Title: Proteome of white blood cells purified from healthy human donors [1-201 of 3633]

White blood cells were purified from fresh EDTA blood of healthy people who served as controls in a study of VWA1-related neuromyopathy, and whole-cell protein extracts were measured by data-independent mass spectrometry. VWA1 encodes WARP, an extracellular matrix protein whose loss causes a combined nerve and muscle disorder. Circulating leukocytes are mostly neutrophils, with smaller shares of lymphocytes, monocytes and eosinophils.

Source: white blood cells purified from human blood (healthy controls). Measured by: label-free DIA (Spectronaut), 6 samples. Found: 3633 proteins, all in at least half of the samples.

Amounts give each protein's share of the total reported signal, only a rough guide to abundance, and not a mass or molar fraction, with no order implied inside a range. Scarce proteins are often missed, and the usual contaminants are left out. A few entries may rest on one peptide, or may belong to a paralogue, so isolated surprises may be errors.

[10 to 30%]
• H4C1 (Histone H4)

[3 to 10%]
• ACTB (Actin, cytoplasmic 1)
• DEFA1/DEFA3 (Neutrophil defensin 1)
• H2AC4/H2AC25/H2AC6 (Histone H2A type 1-B/E)
• H3C1/H3-3A/H3C15 (Histone H3.1)
• S100A9 (Protein S100-A9)

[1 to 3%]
• AZU1 (Azurocidin)
• CSE1L (Exportin-2)
• ELANE (Neutrophil elastase)
• H1-3 (Histone H1.3)
• H2BC17 (Histone H2B type 1-O)
• H2BC5 (Histone H2B type 1-D)
• LTF (Lactotransferrin)
• MPO (Myeloperoxidase)
• PRTN3 (Myeloblastin)
• S100A8 (Protein S100-A8)

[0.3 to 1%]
• ACTN1 (Alpha-actinin-1)
• ANXA3 (Annexin A3)
• CAMP (Cathelicidin antimicrobial peptide)
• CTSG (Cathepsin G)
• EPX (Eosinophil peroxidase)
• FGB (Fibrinogen beta chain)
• FLNA (Filamin-A)
• GAPDH (Glyceraldehyde-3-phosphate dehydrogenase)
• H1-5 (Histone H1.5)
• ITGA2B (Integrin alpha-IIb)
• LCN2 (Neutrophil gelatinase-associated lipocalin)
• LYZ (Lysozyme C)
• MYH9 (Myosin-9)
• PF4V1 (Platelet factor 4 variant)
• PFN1 (Profilin-1)
• PRG2 (Bone marrow proteoglycan)
• SERPINB1 (Leukocyte elastase inhibitor)
• THBS1 (Thrombospondin-1)
• TKT (Transketolase)
• TPM4 (Tropomyosin alpha-4 chain)
• VCL (Vinculin)

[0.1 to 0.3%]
• ACTR3 (Actin-related protein 3)
• ALB (Albumin)
• ALDOA (Fructose-bisphosphate aldolase A)
• ALOX5AP (Arachidonate 5-lipoxygenase-activating protein)
• ANXA1 (Annexin A1)
• ANXA6 (Annexin A6)
• ARHGDIB (Rho GDP-dissociation inhibitor 2)
• ARPC1B (Actin-related protein 2/3 complex subunit 1B)
• ARPC4 (Actin-related protein 2/3 complex subunit 4)
• ARPC5 (Actin-related protein 2/3 complex subunit 5)
• BPI (Bactericidal permeability-increasing protein)
• C10orf67 (Uncharacterized protein C10orf67, mitochondrial)
• CFL1 (Cofilin-1)
• CLIC1 (Chloride intracellular channel protein 1)
• CORO1A (Coronin-1A)
• CYBB (NADPH oxidase 2)
• ENO1 (Alpha-enolase)
• F13A1 (Coagulation factor XIII A chain)
• FERMT3 (Fermitin family homolog 3)
• FGA (Fibrinogen alpha chain)
• FGG (Fibrinogen gamma chain)
• FLNB (Filamin-B)
• GCA (Grancalcin)
• GP1BB (Platelet glycoprotein Ib beta chain)
• GSN (Gelsolin)
• H1-2 (Histone H1.2)
• H1-4 (Histone H1.4)
• HBB (Hemoglobin subunit beta)
• HBG1 (Hemoglobin subunit gamma-1)
• ITGB3 (Integrin beta-3)
• KERA (Keratocan)
• LCP1 (Plastin-2)
• MMP9 (Matrix metalloproteinase-9)
• MSN (Moesin)
• MYL6 (Myosin light polypeptide 6)
• MYL6B (Myosin light chain 6B)
• MYL9 (Myosin regulatory light polypeptide 9)
• PDIA3 (Protein disulfide-isomerase A3)
• PGD (6-phosphogluconate dehydrogenase, decarboxylating)
• PKM (Pyruvate kinase PKM)
• PPBP (Platelet basic protein)
• RAC1 (Ras-related C3 botulinum toxin substrate 1)
• RAP1A (Ras-related protein Rap-1A)
• RDX (Radixin)
• RNASE2 (Non-secretory ribonuclease)
• RNASE3 (Eosinophil cationic protein)
• S100A4 (Protein S100-A4)
• S100A6 (Protein S100-A6)
• SERPINB8 (Serpin B8)
• TALDO1 (Transaldolase)
• TLN1 (Talin-1)
• TMEM63B (Mechanosensitive cation channel TMEM63B)
• TPM3 (Tropomyosin alpha-3 chain)
• TUBB4B (Tubulin beta-4B chain)
• UBB/UBC/RPS27A/… (Polyubiquitin-B)
• VIM (Vimentin)
• WDR1 (WD repeat-containing protein 1)
• YWHAZ (14-3-3 protein zeta/delta)

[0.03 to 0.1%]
• ACTC1/ACTA1 (Actin, alpha cardiac muscle 1)
• ANXA11 (Annexin A11)
• ANXA4 (Annexin A4)
• APOB (Apolipoprotein B-100)
• ARL6IP5 (PRA1 family protein 3)
• ARPC2 (Actin-related protein 2/3 complex subunit 2)
• ATP5F1A (ATP synthase F(1) complex subunit alpha, mitochondrial)
• ATP5F1B (ATP synthase F(1) complex subunit beta, mitochondrial)
• CALR (Calreticulin)
• CANX (Calnexin)
• CAP1 (Adenylyl cyclase-associated protein 1)
• CAPN1 (Calpain-1 catalytic subunit)
• CAPZA1 (F-actin-capping protein subunit alpha-1)
• CAPZB (F-actin-capping protein subunit beta)
• CAT (Catalase)
• CD36 (Platelet glycoprotein 4)
• CD47 (Leukocyte surface antigen CD47)
• CD63 (CD63 antigen)
• CEACAM1 (Cell adhesion molecule CEACAM1)
• CEACAM8 (Cell adhesion molecule CEACAM8)
• CORO1C (Coronin-1C)
• COTL1 (Coactosin-like protein)
• CYB5R3 (NADH-cytochrome b5 reductase 3)
• CYBA (Cytochrome b-245 light chain)
• CYRIB (CYFIP-related Rac1 interactor B)
• DIAPH2 (Protein diaphanous homolog 2)
• EEF2 (Elongation factor 2)
• EHD1 (EH domain-containing protein 1)
• EHD3 (EH domain-containing protein 3)
• ERP29 (Endoplasmic reticulum resident protein 29)
• G6PD (Glucose-6-phosphate 1-dehydrogenase)
• GP1BA (Platelet glycoprotein Ib alpha chain)
• GPI (Glucose-6-phosphate isomerase)
• GSTO1 (Glutathione S-transferase omega-1)
• GSTP1 (Glutathione S-transferase P)
• H2AZ1/H2AZ2 (Histone H2A.Z)
• HBA1 (Hemoglobin subunit alpha)
• HMGN2 (Non-histone chromosomal protein HMG-17)
• HNRNPA2B1 (Heterogeneous nuclear ribonucleoproteins A2/B1)
• HNRNPU (Heterogeneous nuclear ribonucleoprotein U)
• HSP90AA1 (Heat shock protein HSP 90-alpha)
• HSP90AB1 (Heat shock protein HSP 90-beta)
• HSP90B1 (Endoplasmin)
• HSPA1A/HSPA1B (Heat shock 70 kDa protein 1A)
• HSPA8 (Heat shock cognate 71 kDa protein)
• ILK (Scaffold protein ILK)
• ITGAM (Integrin alpha-M)
• ITGB2 (Integrin beta-2)
• LAMP2 (Lysosome-associated membrane glycoprotein 2)
• LDHA (L-lactate dehydrogenase A chain)
• LDHB (L-lactate dehydrogenase B chain)
• LMNB1 (Lamin-B1)
• LTA4H (Leukotriene A-4 hydrolase)
• MACROH2A1 (Core histone macro-H2A.1)
• MMP8 (Neutrophil collagenase)
• MNDA (Myeloid cell nuclear differentiation antigen)
• MYL12B/MYL12A (Myosin regulatory light chain 12B)
• NFATC2 (Nuclear factor of activated T-cells, cytoplasmic 2)
• OLFM4 (Olfactomedin-4)
• P4HB (Protein disulfide-isomerase)
• PGAM1 (Phosphoglycerate mutase 1)
• PGK1 (Phosphoglycerate kinase 1)
• PGLYRP1 (Peptidoglycan recognition protein 1)
• PGM1 (Phosphoglucomutase-1)
• PNP (Purine nucleoside phosphorylase)
• PPIA (Peptidyl-prolyl cis-trans isomerase A)
• PPIB (Peptidyl-prolyl cis-trans isomerase B)
• PRDX6 (Peroxiredoxin-6)
• PRPS1 (Ribose-phosphate pyrophosphokinase 1)
• PTPRC (Receptor-type tyrosine-protein phosphatase C)
• RAB11B (Ras-related protein Rab-11B)
• RAB7A (Ras-related protein Rab-7a)
• RAN (GTP-binding nuclear protein Ran)
• RBM5 (RNA-binding protein 5)
• RETN (Resistin)
• RGS3 (Regulator of G-protein signaling 3)
• RPL13 (Large ribosomal subunit protein eL13)
• RPS16 (Small ribosomal subunit protein uS9)
• RPS18 (Small ribosomal subunit protein uS13)
• RPS4X (Small ribosomal subunit protein eS4, X isoform)
• RPS9 (Small ribosomal subunit protein uS4)
• RSU1 (Ras suppressor protein 1)
• RTN4 (Reticulon-4)
• S100A12 (Protein S100-A12)
• SAMHD1 (Deoxynucleoside triphosphate triphosphohydrolase SAMHD1)
• SERPINA1 (Alpha-1-antitrypsin)
• SERPINB6 (Serpin B6)
• SLC25A6 (ADP/ATP translocase 3)
• SLC2A3 (Solute carrier family 2, facilitated glucose transporter member 3)
• SOD2 (Superoxide dismutase [Mn], mitochondrial)
• SRSF11 (Serine/arginine-rich splicing factor 11)
• ST13 (Hsc70-interacting protein)
• STOM (Stomatin)
• SUMO3 (Small ubiquitin-related modifier 3)
• TAGLN2 (Transgelin-2)
• TEX10 (Testis-expressed protein 10)
• TPI1 (Triosephosphate isomerase)
• TPM2 (Tropomyosin beta chain)
• TUBA1A (Tubulin alpha-1A chain)
• TUBB1 (Tubulin beta-1 chain)
• UGP2 (UTP--glucose-1-phosphate uridylyltransferase)
• UPF2 (Regulator of nonsense transcripts 2)
• VASP (Vasodilator-stimulated phosphoprotein)
• VAT1 (Synaptic vesicle membrane protein VAT-1 homolog)
• YWHAB (14-3-3 protein beta/alpha)
• ZYX (Zyxin)

Neutrophil granule proteins such as defensins, myeloperoxidase, myeloblastin, azurocidin, neutrophil elastase and lactotransferrin, together with the cytosolic S100-A8/A9, rank near the top alongside histones, as expected for a neutrophil-dominated preparation. Eosinophil peroxidase and bone marrow proteoglycan mark the eosinophil contribution. Platelet factor 4 variant, platelet basic protein, integrin alpha-IIb and thrombospondin-1, together with fibrinogen chains, show that platelets and some plasma were carried over into the cell preparation.